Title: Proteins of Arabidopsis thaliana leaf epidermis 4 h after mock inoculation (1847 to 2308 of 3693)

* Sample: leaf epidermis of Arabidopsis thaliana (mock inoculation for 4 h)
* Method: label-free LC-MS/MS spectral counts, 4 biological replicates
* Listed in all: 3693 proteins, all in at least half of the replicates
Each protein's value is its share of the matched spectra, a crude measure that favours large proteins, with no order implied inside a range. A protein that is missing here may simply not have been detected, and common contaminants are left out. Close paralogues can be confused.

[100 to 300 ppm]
Gene name,Protein name
ADF2,Actin-depolymerizing factor 2
AER,NADPH-dependent oxidoreductase 2-alkenal reductase
AGD5,ADP-ribosylation factor GTPase-activating protein AGD5
AK1,"Aspartokinase 1, chloroplastic"
AMPD,AMP deaminase
At1g01170,Protein of unknown function (DUF1138)
At1g01800,NAD(P)-binding Rossmann-fold superfamily protein
At1g06650,1-aminocyclopropane-1-carboxylate oxidase homolog 3
At1g09490,NAD(P)-binding Rossmann-fold superfamily protein
At1g14650,Probable splicing factor 3A subunit 1
At1g21065,unknown protein
At1g23130,Polyketide cyclase/dehydrase and lipid transport superfamily protein
At1g27090,glycine-rich protein
At1g28350,"Tyrosine--tRNA ligase 2, cytoplasmic"
At1g30470,SIT4 phosphatase-associated family protein
At1g31550,GDSL esterase/lipase At1g31550
At1g43690,ubiquitin interaction motif-containing protein
At1g60730,Probable aldo-keto reductase 5
At1g64680,unknown protein
At1g66530,"Arginine--tRNA ligase, cytoplasmic"
At1g69510,cAMP-regulated phosphoprotein 19-related protein
At1g73180,Eukaryotic translation initiation factor eIF2A family protein
At1g73390,Endosomal targeting BRO1-like domain-containing protein
At1g80030,Molecular chaperone Hsp40/DnaJ family protein
At2g26230,Uricase
At2g27730,"Uncharacterized protein At2g27730, mitochondrial"
At2g33410,RNA-binding (RRM/RBD/RNP motifs) family protein
At2g33590,NAD(P)-binding Rossmann-fold superfamily protein
At2g35810,unknown protein
At2g35820,ureidoglycolate hydrolases
At2g39080,NAD(P)-binding Rossmann-fold superfamily protein
At3g09350,Fes1A
At3g11780,MD-2-related lipid recognition domain-containing protein / ML domain-containing protein
At3g12010,FUNCTIONS IN: molecular_function unknown
At3g12800,"Peroxisomal 2,4-dienoyl-CoA reductase [(3E)-enoyl-CoA-producing]"
At3g15020,"Malate dehydrogenase 2, mitochondrial"
At3g19950,E3 ubiquitin-protein ligase RING1-like
At3g21950,S-adenosyl-L-methionine-dependent methyltransferases superfamily protein
At3g27570,Sucrase/ferredoxin-like family protein
At3g30841,Cofactor-independent phosphoglycerate mutase
At3g47560,alpha/beta-Hydrolases superfamily protein
At3g55140,Pectin lyase-like superfamily protein
At3g58600,Adaptin ear-binding coat-associated protein 1 NECAP-1
At3g60340,alpha/beta-Hydrolases superfamily protein
At4g01700,Chitinase family protein
At4g02725,unknown protein
At4g08350,Putative transcription elongation factor SPT5 homolog 1
At4g10050,esterase/lipase/thioesterase family protein
At4g12130,"Putative transferase At4g12130, mitochondrial"
At4g13200,"Uncharacterized protein At4g13200, chloroplastic"
At4g14360,Probable methyltransferase PMT3
At4g16180,unknown protein
At4g24330,Protein of unknown function (DUF1682)
At4g26910,"Dihydrolipoyllysine-residue succinyltransferase component of 2-oxoglutarate dehydrogenase complex 2, mitochondrial"
At4g27450,Aluminium induced protein with YGL and LRDR motifs
At4g27585,SPFH/Band 7/PHB domain-containing membrane-associated protein family
At4g27700,"Rhodanese-like domain-containing protein 14, chloroplastic"
At4g28400,Probable protein phosphatase 2C 58
At4g28706,pfkB-like carbohydrate kinase family protein
At4g29490,Metallopeptidase M24 family protein
At4g30310,FGGY family of carbohydrate kinase
At4g30600,signal recognition particle receptor alpha subunit family protein
At4g33640,Costars family protein At4g33640
At4g36750,Probable NAD(P)H dehydrogenase (quinone) FQR1-like 2
At4g38225,unknown protein
At4g38550,Arabidopsis phospholipase-like protein (PEARLI 4) family
At4g39150,DNAJ heat shock N-terminal domain-containing protein
At5g02160,unknown protein
At5g03430,phosphoadenosine phosphosulfate (PAPS) reductase family protein
At5g07830,Heparanase-like protein 1
At5g16010,3-oxo-5-alpha-steroid 4-dehydrogenase family protein
At5g16150,Plastidic glucose transporter 4
At5g17000,Zinc-binding dehydrogenase family protein
At5g22580,Stress-response A/B barrel domain-containing protein At5g22580
At5g24460,unknown protein
At5g24690,Protein of unknown function (DUF3411)
At5g27970,ARM repeat superfamily protein
At5g42850,Thioredoxin-like protein Clot
At5g48020,2-oxoglutarate (2OG) and Fe(II)-dependent oxygenase superfamily protein
At5g48480,Uncharacterized protein At5g48480
At5g53850,Probable bifunctional methylthioribulose-1-phosphate dehydratase/enolase-phosphatase E1
At5g57460,unknown protein
At5g59730,exocyst subunit exo70 family protein H7
At5g63180,Probable pectate lyase 22
At5g66090,unknown protein
At5g66530,Galactose mutarotase-like superfamily protein
At5g67630,P-loop containing nucleoside triphosphate hydrolases superfamily protein
ATHX,"Thioredoxin X, chloroplastic"
ATTI3,Defensin-like protein 194
AXS1,UDP-D-apiose/UDP-D-xylose synthase 1
B''ALPHA,Serine/threonine protein phosphatase 2A regulatory subunit B''alpha
BAM1,"Beta-amylase 1, chloroplastic"
BASS2,"Sodium/pyruvate cotransporter BASS2, chloroplastic"
BGAL10,Beta-galactosidase 10
BGLU40,Beta-glucosidase 40
BIG2,Brefeldin A-inhibited guanine nucleotide-exchange protein 2
BIR2,Inactive LRR receptor-like serine/threonine-protein kinase BIR2
BSK1,Serine/threonine-protein kinase BSK1
C/VIF1,Cell wall / vacuolar inhibitor of fructosidase 1
CALS12,Callose synthase 12
CDKA-1,Cyclin-dependent kinase A-1
CESA1,Cellulose synthase A catalytic subunit 1 [UDP-forming]
CESA3,Cellulose synthase A catalytic subunit 3 [UDP-forming]
CHL,Chloroplastic lipocalin
CHY1,3-hydroxyisobutyryl-CoA hydrolase 1
CKA4,"Casein kinase II subunit alpha-4, chloroplastic"
CLPP3,"ATP-dependent Clp protease proteolytic subunit 3, chloroplastic"
CLPR2,"ATP-dependent Clp protease proteolytic subunit-related protein 2, chloroplastic"
COG2,Conserved oligomeric Golgi complex subunit 2
COI1,Coronatine-insensitive protein 1
CP29A,"29 kDa ribonucleoprotein, chloroplastic"
CPK1,Calcium-dependent protein kinase 1
CPK32,Calcium-dependent protein kinase 32
CPRD49,GDSL esterase/lipase CPRD49
CRK3,Cysteine-rich receptor-like protein kinase 3
CRK9,Putative cysteine-rich receptor-like protein kinase 9
CSLG3,Cellulose synthase-like protein G3
CSN1,COP9 signalosome complex subunit 1
CSN4,COP9 signalosome complex subunit 4
CuAOzeta,"Amine oxidase [copper-containing] zeta, peroxisomal"
CUL4,Cullin-4
CYP84A1,Cytochrome P450 84A1
CYSD1,Bifunctional L-3-cyanoalanine synthase/cysteine synthase D1
DIT1,"Dicarboxylate transporter 1, chloroplastic"
DJ1D,Protein DJ-1 homolog D
DRP3A,Dynamin-related protein 3A
DWF5,7-dehydrocholesterol reductase
EHD1,EH domain-containing protein 1
ENO3,Cytosolic enolase 3
ENODL13,Early nodulin-like protein 13
ENODL19,Early nodulin-like protein 19
ERF1-2,Eukaryotic peptide chain release factor subunit 1-2
ERF1-3,Eukaryotic peptide chain release factor subunit 1-3
EXLA1,Expansin-like A1
EXO70B1,Exocyst complex component EXO70B1
FAD-OXR,Berberine bridge enzyme-like 22
FAHD1,"Oxaloacetate tautomerase FAHD1, mitochondrial"
FAP3,"Fatty-acid-binding protein 3, chloroplastic"
FHY1,"Flavin mononucleotide hydrolase 1, chloroplatic"
FKBP18,"Peptidyl-prolyl cis-trans isomerase FKBP18, chloroplastic"
FLA16,Fasciclin-like arabinogalactan protein 16
FLA18,Fasciclin-like arabinogalactan protein 18
FLA7,Fasciclin-like arabinogalactan protein 7
FTIP4,FT-interacting protein 4
FTRC,"Ferredoxin-thioredoxin reductase catalytic chain, chloroplastic"
G6PD6,"Glucose-6-phosphate 1-dehydrogenase 6, cytoplasmic"
GEM,GLABRA2 expression modulator
GER3,Germin-like protein subfamily 3 member 3
GGAT2,Glutamate--glyoxylate aminotransferase 2
GGR,"Heterodimeric geranylgeranyl pyrophosphate synthase small subunit, chloroplastic"
GGT3,Glutathione hydrolase 3
GHR1,LRR receptor-like serine/threonine-protein kinase GHR1
GLYR2,"Glyoxylate/succinic semialdehyde reductase 2, chloroplastic"
GPP2,(DL)-glycerol-3-phosphatase 2
GRXS12,"Monothiol glutaredoxin-S12, chloroplastic"
GSTU16,Glutathione S-transferase U16
HIPL2,HIPL2 protein
HMGS,Hydroxymethylglutaryl-CoA synthase
HSP90-1,Heat shock protein 90-1
IGMT5,Indole glucosinolate O-methyltransferase 5
ILR1,IAA-amino acid hydrolase ILR1
ISPE,"4-diphosphocytidyl-2-C-methyl-D-erythritol kinase, chloroplastic"
ITPK1,Inositol-tetrakisphosphate 1-kinase 1
JOX2,Jasmonate-induced oxygenase 2
KIN14B,Kinesin-like protein KIN-14B
KOR,Endoglucanase 25
LACS1,Long chain acyl-CoA synthetase 1
LEA46,Late embryogenesis abundant protein 46
LEA7,Late embryogenesis abundant protein 7
LHCB4.3,"Chlorophyll a-b binding protein CP29.3, chloroplastic"
LIR1,"Light-regulated protein 1, chloroplastic"
LKHA4,Leucine aminopeptidase
LOX6,"Lipoxygenase 6, chloroplastic"
LYM2,LysM domain-containing GPI-anchored protein 2
MORF2,"Multiple organellar RNA editing factor 2, chloroplastic"
MORF8,"Multiple organellar RNA editing factor 8, chloroplastic/mitochondrial"
MPC1,Mitochondrial pyruvate carrier 1
MRSA2,Peptide methionine sulfoxide reductase A2
MSBP2,Membrane steroid-binding protein 2
MSI4,WD-40 repeat-containing protein MSI4
NAPRT2,Nicotinate phosphoribosyltransferase 2
NCA1,Protein NCA1
ND2,NADH-ubiquinone oxidoreductase chain 2
ndhA,"NAD(P)H-quinone oxidoreductase subunit 1, chloroplastic"
ndhO,"NAD(P)H-quinone oxidoreductase subunit O, chloroplastic"
NFYC9,Nuclear transcription factor Y subunit C-9
NIFU4,"NifU-like protein 4, mitochondrial"
NIFU5,"NifU-like protein 5, mitochondrial"
NQR,NADPH:quinone oxidoreductase
NUA,Nuclear-pore anchor
OEP161,"Outer envelope pore protein 16-1, chloroplastic"
OEP64,"Outer envelope protein 64, chloroplastic"
OTU1,OVARIAN TUMOR DOMAIN-containing deubiquitinating enzyme 1
OTU2,OVARIAN TUMOR DOMAIN-containing deubiquitinating enzyme 2
OVA1,"Methionine--tRNA ligase, chloroplastic/mitochondrial"
OVA3,"Glutamate--tRNA ligase, chloroplastic/mitochondrial"
PAP13,"Probable plastid-lipid-associated protein 13, chloroplastic"
PDS5A,Sister chromatid cohesion protein PDS5 homolog A
PFD1,Prefoldin subunit 1
PGDH3,"D-3-phosphoglycerate dehydrogenase 3, chloroplastic"
PGRL1B,"PGR5-like protein 1B, chloroplastic"
PHB2,"Prohibitin-2, mitochondrial"
PHOS34,Universal stress protein PHOS34
PIN1,Peptidyl-prolyl cis-trans isomerase Pin1
PIP1-5,Probable aquaporin PIP1-5
PIRL9,Plant intracellular Ras-group-related LRR protein 9
PNSL2,"Photosynthetic NDH subunit of lumenal location 2, chloroplastic"
PPD2,"PsbP domain-containing protein 2, chloroplastic"
PPD3,"PsbP domain-containing protein 3, chloroplastic"
PRA1B2,PRA1 family protein B2
PRFB1,"Peptide chain release factor PrfB1, chloroplastic"
PRP8A,Pre-mRNA-processing-splicing factor 8A
PTI11,PTI1-like tyrosine-protein kinase 1
PUMP5,Mitochondrial uncoupling protein 5
PUX4,Plant UBX domain-containing protein 4
PVA11,Vesicle-associated protein 1-1
RABE1D,Ras-related protein RABE1d
RABG3F,Ras-related protein RABG3f
RANBP1B,Ran-binding protein 1 homolog b
RBL15,Rhomboid-like protein 15
RBP45C,Polyadenylate-binding protein RBP45C
RBP47B',Polyadenylate-binding protein RBP47B'
RD21B,Probable cysteine protease RD21B
RD22,BURP domain protein RD22
RGTA1,Geranylgeranyl transferase type-2 subunit alpha 1
RH3,"DEAD-box ATP-dependent RNA helicase 3, chloroplastic"
RKL1,Probable inactive receptor kinase At1g48480
RLP26,Receptor like protein 26
RNS2,Ribonuclease 2
RPL10AA,Large ribosomal subunit protein uL1z
RPL10AB,Large ribosomal subunit protein uL1y
RPL10B,Large ribosomal subunit protein uL16y
rpl2-A,Large ribosomal subunit protein uL2cz/uL2cy
RPL21A,Large ribosomal subunit protein eL21z/eL21y
rpl23-A,Large ribosomal subunit protein uL23cz/uL23cy
RPL31,Large ribosomal subunit protein bL31c
RPL35AB,Large ribosomal subunit protein eL33z
RPL38A,Large ribosomal subunit protein eL38z/eL38y
RPL6C,Large ribosomal subunit protein eL6x
RPN1B,26S proteasome non-ATPase regulatory subunit 2 homolog B
RPN2B,26S proteasome non-ATPase regulatory subunit 1 homolog B
RPS10,Small ribosomal subunit protein uS10c
rps11,Small ribosomal subunit protein uS11c
RPS24A,Small ribosomal subunit protein eS24z
RPS26B,Small ribosomal subunit protein eS26z
RPS3AB,Small ribosomal subunit protein eS1y
S-ACP-DES1,"Stearoyl-[acyl-carrier-protein] 9-desaturase 1, chloroplastic"
SAC9,Probable phosphoinositide phosphatase SAC9
SAG13,Senescence-associated protein 13
SFR2,"Galactolipid galactosyltransferase SFR2, chloroplastic"
SRC2,Protein SRC2 homolog
SRK2B,Serine/threonine-protein kinase SRK2B
SRP-54C,Signal recognition particle subunit SRP54 3
SSL9,Protein STRICTOSIDINE SYNTHASE-LIKE 9
SVR3,"Putative elongation factor TypA-like SVR3, chloroplastic"
TATB,"Sec-independent protein translocase protein TATB, chloroplastic"
TENA_E,Bifunctional TENA-E protein
TIC20-II,"Protein TIC 20-II, chloroplastic"
TIC22,"Protein TIC 22, chloroplastic"
TIC56,"Protein TIC 56, chloroplastic"
TIF3K1,Eukaryotic translation initiation factor 3 subunit K
TMK3,Receptor-like kinase TMK3
TMN1,Transmembrane 9 superfamily member 1
TMN7,Transmembrane 9 superfamily member 7
TNO1,Trans-Golgi network-localized SYP41-interacting protein 1
TRS130,Trafficking protein particle complex II-specific subunit 130 homolog
TRX4,Thioredoxin H4
U2A',U2 small nuclear ribonucleoprotein A'
UCRY,"Cytochrome b-c1 complex subunit 10, mitochondrial"
UGT71B1,UDP-glycosyltransferase 71B1
UGT71C5,UDP-glycosyltransferase 71C5
UGT72B3,UDP-glycosyltransferase 72B3
UGT74C1,UDP-glycosyltransferase 74C1
UGT76C5,UDP-glycosyltransferase 76C5
UGT84A4,UDP-glycosyltransferase 84A4
UGT92A1,UDP-glycosyltransferase 92A1
USP,UDP-sugar pyrophosphorylase
VAC14,Protein VAC14 homolog
VIK,Serine/threonine-protein kinase VIK
VPS18,Vacuolar sorting protein 18
VPS26B,Vacuolar protein sorting-associated protein 26B
VPS41,Vacuolar protein sorting-associated protein 41 homolog
VPS51,Vacuolar protein sorting-associated protein 51 homolog
VSR1,Vacuolar-sorting receptor 1
VTI11,Vesicle transport v-SNARE 11
XI-2,Myosin-6
XK1,D-ribulose kinase

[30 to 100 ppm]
Gene,Name
AAE7,"Acetate/butyrate--CoA ligase AAE7, peroxisomal"
ABCF3,ABC transporter F family member 3
ABCF4,ABC transporter F family member 4
ABCI8,"Iron-sulfur cluster assembly SufBD family protein ABCI8, chloroplastic"
ABH1,Nuclear cap-binding protein subunit 1
AGT3,"Alanine--glyoxylate aminotransferase 2 homolog 2, mitochondrial"
AIG2LD,AIG2-like protein D
ALDH22A1,Aldehyde dehydrogenase 22A1
At1g02816,"Protein of unknown function, DUF538"
At1g06840,Probable LRR receptor-like serine/threonine-protein kinase At1g06840
At1g07440,Tropinone reductase homolog At1g07440
At1g09870,histidine acid phosphatase family protein
At1g10510,RNI-like superfamily protein
At1g16210,unknown protein
At1g21080,DNAJ heat shock N-terminal domain-containing protein
At1g22410,Class-II DAHP synthetase family protein
At1g64760,"Glucan endo-1,3-beta-glucosidase 8"
At1g66080,unknown protein
At1g73650,Protein of unknown function (DUF1295)
At1g75680,Endoglucanase 10
At1g79990,Coatomer subunit beta'-1
At2g02050,NADH dehydrogenase [ubiquinone] 1 beta subcomplex subunit 7
At2g21270,ubiquitin fusion degradation 1
At2g25950,Protein of unknown function (DUF1000)
At2g26340,unknown protein.
At2g26780,ARM repeat superfamily protein
At2g30720,Thioesterase/thiol ester dehydrase-isomerase superfamily protein
At2g34560,P-loop containing nucleoside triphosphate hydrolases superfamily protein
At2g35830,unknown protein
At2g38770,P-loop containing nucleoside triphosphate hydrolases superfamily protein
At2g43590,Endochitinase At2g43590
At3g07660,Kinase-related protein of unknown function (DUF1296)
At3g12030,"Protein of unknown function DUF106, transmembrane"
At3g15610,Transducin/WD40 repeat-like superfamily protein
At3g47070,"LOCATED IN: thylakoid, chloroplast thylakoid membrane, chloroplast, chloroplast envelope"
At3g51050,FG-GAP repeat-containing protein
At3g53970,Probable proteasome inhibitor
At3g55430,O-Glycosyl hydrolases family 17 protein
At3g59980,"Nucleic acid-binding, OB-fold-like protein"
At3g60450,Phosphoglycerate mutase family protein
At4g01400,"Pentatricopeptide repeat-containing protein At4g01400, mitochondrial"
At4g08520,Coatomer subunit zeta-3
At4g20440,small nuclear ribonucleoprotein associated protein B
At4g31530,NAD(P)-binding Rossmann-fold superfamily protein
At4g37210,Tetratricopeptide repeat (TPR)-like superfamily protein
At5g07340,Calnexin homolog 2
At5g08100,Isoaspartyl peptidase/L-asparaginase 1
At5g10730,NAD(P)-binding Rossmann-fold superfamily protein
At5g39080,HXXXD-type acyl-transferase family protein
At5g42765,INVOLVED IN: biological_process unknown
At5g46070,Guanylate-binding family protein
At5g52190,Sugar isomerase (SIS) family protein
At5g61240,Leucine-rich repeat (LRR) family protein
At5g64380,Inositol monophosphatase family protein
At5g64460,Phosphoglycerate mutase-like protein 1
At5g67150,HXXXD-type acyl-transferase family protein
BOB1,Protein BOBBER 1
BRN1,RNA-binding protein BRN1
BSK2,Serine/threonine-protein kinase BSK2
BSK7,Serine/threonine-protein kinase BSK7
CBSX2,"CBS domain-containing protein CBSX2, chloroplastic"
CCB1,"Protein COFACTOR ASSEMBLY OF COMPLEX C SUBUNIT B CCB1, chloroplastic"
CDKF-1,Cyclin-dependent kinase F-1
CEP3,KDEL-tailed cysteine endopeptidase CEP3
CEQORH,Chloroplast envelope quinone oxidoreductase homolog
CHLI2,"Magnesium-chelatase subunit ChlI-2, chloroplastic"
CHUP1,"Protein CHUP1, chloroplastic"
CLO,110 kDa U5 small nuclear ribonucleoprotein component CLO
CLPR1,"ATP-dependent Clp protease proteolytic subunit-related protein 1, chloroplastic"
COG8,Conserved oligomeric Golgi complex subunit 8
COX2,Cytochrome c oxidase subunit 2
COX5B-2,"Cytochrome c oxidase subunit 5b-2, mitochondrial"
CPN10-2,"10 kDa chaperonin 2, chloroplastic"
CPN60B2,"Chaperonin 60 subunit beta 2, chloroplastic"
CRK2,Cysteine-rich receptor-like protein kinase 2
CXXS1,Thioredoxin-like protein CXXS1
DJ1F,DJ-1 protein homolog F
EDS1,Protein EDS1
EIF(ISO)4G2,Eukaryotic translation initiation factor isoform 4G-2
EMB2768,"Tyrosine--tRNA ligase, chloroplastic/mitochondrial"
EXL4,Protein EXORDIUM-like 4
FER4,"Ferritin-4, chloroplastic"
FLU,"Protein FLUORESCENT IN BLUE LIGHT, chloroplastic"
FUC1,Alpha-L-fucosidase 1
GAE6,UDP-glucuronate 4-epimerase 6
GET3B,ATPase GET3B
GGCT2;3,Gamma-glutamylcyclotransferase 2-3
GRXS16,"Bifunctional monothiol glutaredoxin-S16, chloroplastic"
GSL-OH,Probable 2-oxoacid dependent dioxygenase
HGO,"Homogentisate 1,2-dioxygenase"
HIR4,Hypersensitive-induced response protein 4
HISN1A,"ATP phosphoribosyltransferase 1, chloroplastic"
HIT4,Protein HEAT INTOLERANT 4
HLB1,Protein HLB1
HRD3A,ERAD-associated E3 ubiquitin-protein ligase component HRD3A
KIN10,SNF1-related protein kinase catalytic subunit alpha KIN10
LACS3,Long chain acyl-CoA synthetase 3
LHCA5,"Photosystem I chlorophyll a/b-binding protein 5, chloroplastic"
LPR2,Multicopper oxidase LPR2
LSF1,"Phosphoglucan phosphatase LSF1, chloroplastic"
LTP5,Non-specific lipid-transfer protein 5
LTPG13,Non-specific lipid transfer protein GPI-anchored 13
M3KE1,MAP3K epsilon protein kinase 1
MAG5,Protein transport protein SEC16A homolog
MDC12.19,Protein GET4
MIC60,"MICOS complex subunit MIC60, mitochondrial"
MLO2,MLO-like protein 2
MOS14,Transportin MOS14
MPC4,Mitochondrial pyruvate carrier 4
MPK3,Mitogen-activated protein kinase 3
MTK,Methylthioribose kinase
MTN1,5'-methylthioadenosine nucleosidase
NATA1,L-ornithine N5-acetyltransferase NATA1
NDB1,"External alternative NAD(P)H-ubiquinone oxidoreductase B1, mitochondrial"
ndhU,"NAD(P)H-quinone oxidoreductase subunit U, chloroplastic"
NFYC4,Nuclear transcription factor Y subunit C-4
NLP2,"Deaminated glutathione amidase, chloroplastic/cytosolic"
NPF8.3,Protein NRT1/ PTR FAMILY 8.3
NUDT19,"Nudix hydrolase 19, chloroplastic"
OEP163,"Outer envelope pore protein 16-3, chloroplastic/mitochondrial"
OSCA1,Hyperosmolality-gated Ca2+ permeable channel 1.1
OST3B,Probable dolichyl-diphosphooligosaccharide--protein glycosyltransferase subunit 3B
PAH2,Phosphatidate phosphatase PAH2
PAT24,Protein S-acyltransferase 24
PDF1B,"Peptide deformylase 1B, chloroplastic/mitochondrial"
PER29,Peroxidase 29
PERK1,Proline-rich receptor-like protein kinase PERK1
PFP-ALPHA2,Pyrophosphate--fructose 6-phosphate 1-phosphotransferase subunit alpha 2
PIP2-6,Probable aquaporin PIP2-6
POT3,Potassium transporter 3
PRA1B4,PRA1 family protein B4
PSD3,Phosphatidylserine decarboxylase proenzyme 3
PTC52,"Protochlorophyllide-dependent translocon component 52, chloroplastic"
PUX10,Plant UBX domain-containing protein 10
PVA12,Vesicle-associated protein 1-2
QCR9,"Cytochrome b-c1 complex subunit 9, mitochondrial"
RAB18,Dehydrin Rab18
RABG3B,Ras-related protein RABG3b
RAF24,RAF-like serine/threonine-protein kinase 24
RANGAP2,RAN GTPase-activating protein 2
RBG2,"Glycine-rich RNA-binding protein 2, mitochondrial"
RER3,"Protein RETICULATA-RELATED 3, chloroplastic"
RH6,DEAD-box ATP-dependent RNA helicase 6
RPL13AD,Large ribosomal subunit protein uL13w
rpl16,Large ribosomal subunit protein uL16c
RPL18C,Large ribosomal subunit protein eL18x
RPN13,26S proteasome regulatory subunit RPN13
RPN9B,26S proteasome non-ATPase regulatory subunit 13 homolog B
RPS10C,Small ribosomal subunit protein eS10x
RPS16A,Small ribosomal subunit protein uS9z
RPS27B,Small ribosomal subunit protein eS27y
RSZ22,Serine/arginine-rich splicing factor RSZ22
SCPL20,Serine carboxypeptidase-like 20
SDH6,"Succinate dehydrogenase subunit 6, mitochondrial"
SEC23D,Protein transport protein SEC23 D
SG1,"protein SLOW GREEN 1, chloroplastic"
SGT1A,Protein SGT1 homolog A
SPP,Signal peptide peptidase
SQD1,"UDP-sulfoquinovose synthase, chloroplastic"
SRK2A,Serine/threonine-protein kinase SRK2A
STR16,"Thiosulfate sulfurtransferase 16, chloroplastic"
TATA,"Sec-independent protein translocase protein TATA, chloroplastic"
TIC214,Protein TIC 214
TMN2,Transmembrane 9 superfamily member 2
TRM9,tRNA (carboxymethyluridine(34)-5-O)-methyltransferase
UBA2C,UBP1-associated protein 2C
UCH2,Ubiquitin carboxyl-terminal hydrolase 2
UGD1,UDP-glucose 6-dehydrogenase 1
VHA-a2,V-type proton ATPase subunit a2
VPS45,Vacuolar protein sorting-associated protein 45 homolog
WEB1,Protein WEAK CHLOROPLAST MOVEMENT UNDER BLUE LIGHT 1
WLIM1,LIM domain-containing protein WLIM1
Y14,RNA-binding protein Y14
ycf4,Photosystem I assembly protein Ycf4
YIP4B,Protein YIP4b